**PF3D7_1139100 (RNA-binding protein, putative) in Plasmodium falciparum**

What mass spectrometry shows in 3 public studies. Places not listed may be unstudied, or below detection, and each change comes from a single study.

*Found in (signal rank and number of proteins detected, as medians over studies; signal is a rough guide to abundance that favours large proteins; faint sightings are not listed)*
cultured cells; rank 1900 of 3800 (2 studies, 1600 to 2200)
asexual blood stage (Plasmodium falciparum with Homo sapiens); rank 3200 of 5900 (1 study)

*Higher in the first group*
Plasmodium falciparum gametocytes in cultured human red blood cells | GD1 knockout vs wild type, day 3 | 1.8× (n=5)